**CST6, Cystatin E/M in Equus caballus**

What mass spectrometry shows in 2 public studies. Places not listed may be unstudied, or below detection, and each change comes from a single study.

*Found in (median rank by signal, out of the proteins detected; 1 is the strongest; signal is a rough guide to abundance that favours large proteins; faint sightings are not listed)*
- seminal plasma — rank 140 of 550 (1 study)
- common digital extensor tendon — rank 1900 of 3800 (1 study)
- superficial digital flexor tendon — rank 2200 of 4600 (1 study)